**Ctdp1 – RNA polymerase II subunit A C-terminal domain phosphatase, Rattus norvegicus**

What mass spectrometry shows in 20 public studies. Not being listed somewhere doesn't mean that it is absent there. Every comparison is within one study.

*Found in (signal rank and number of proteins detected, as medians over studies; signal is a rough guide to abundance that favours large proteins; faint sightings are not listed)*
- heart primordium | rank 1600 of 7200 (1 study)
- INS-1 cells | rank 1400 of 5000 (1 study)
- NR8383 cells | rank 1700 of 6000 (1 study)
- spermatids | rank 1500 of 4200 (1 study)
- thymus | rank 1400 of 3800 (1 study)
- spermatocytes | rank 1500 of 4300 (1 study)
- INS-1E cells | rank 2500 of 10000 (1 study)
- primitive heart tube | rank 2200 of 7100 (1 study)
- testis | rank 2000 of 5600 (1 study)
- Sertoli cells | rank 1900 of 4400 (1 study)
- PC12 cells | rank 1800 of 3900 (1 study)
- cerebellar white matter | rank 2500 of 4900 (1 study)
- spinal cord | rank 3300 of 7100 (1 study)
- kidney | rank 3500 of 7300 (3 studies, 2700 to 4800)
- cardiomyocytes | rank 3100 of 5500 (1 study)
- cultured neuronal cells | rank 3300 of 6300 (1 study)
- cerebellum molecular layer | rank 3000 of 5100 (1 study)
- lung | rank 3700 of 7600 (2 studies, 2700 to 4600)
- cortical neurons | rank 3200 of 4700 (1 study)
- kidney tubules | rank 3800 of 5900 (1 study)
- bone marrow mesenchymal stromal cells | rank 4500 of 7300 (1 study)
- neurointermediate lobe of pituitary | rank 4900 of 7800 (1 study)

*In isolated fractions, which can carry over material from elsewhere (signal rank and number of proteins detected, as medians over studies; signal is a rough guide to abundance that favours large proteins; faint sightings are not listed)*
- INS-1E cells, cytoplasm | rank 1700 of 6800 (1 study)

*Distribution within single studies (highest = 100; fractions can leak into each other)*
- fractions of INS-1E cells: cytoplasm 100, whole 60, membranes 9, nucleus 5

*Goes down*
- cryoapplication spinal cord injury site vs intact (15 h) [spinal cord of adult Sprague-Dawley rats]: 1.7× (n=2)

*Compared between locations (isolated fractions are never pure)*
- membrane fraction vs total lysate [Rattus norvegicus INS-1E cells]: 8.2× lower (n=3)
- nucleus vs total lysate [Rattus norvegicus INS-1E cells]: 12× lower (n=3)
- testis vs kidney [Rattus norvegicus]: 1.7× higher (n=4)

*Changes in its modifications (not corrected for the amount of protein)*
- S532 phosphorylation (A0A0G2K0J7): DNP vs untreated [differentiated rat L6 myotubes]: 1.8× lower (n=4)
- S573 phosphorylation (A0A0G2K0J7): hyperosmotic stress vs untreated [differentiated rat L6 myotubes]: 3.7× higher (n=3)